CG6448 (Uncharacterized protein, isoform K) in Drosophila melanogaster

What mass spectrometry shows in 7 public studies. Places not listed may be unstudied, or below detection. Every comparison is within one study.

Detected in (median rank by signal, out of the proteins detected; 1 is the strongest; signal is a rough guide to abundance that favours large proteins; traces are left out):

- flight muscle; #1100 of 2200 (1 study)
- head; #1700 of 5100 (2 studies, 1200 to 2100)
- larva; #3000 of 5000 (1 study)
- prepupa; #3500 of 6900 (1 study)
- testis; #3500 of 5700 (1 study)

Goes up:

- dissected guts of adult female Drosophila melanogaster | P. entomophila infection (16 h) vs uninfected | 1.6× (n=5)

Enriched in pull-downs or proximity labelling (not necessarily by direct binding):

- immunoprecipitates from synaptosome preparations of adult Drosophila melanogaster heads | anti-BRP immunoprecipitation vs IgG control | 11× (n=4)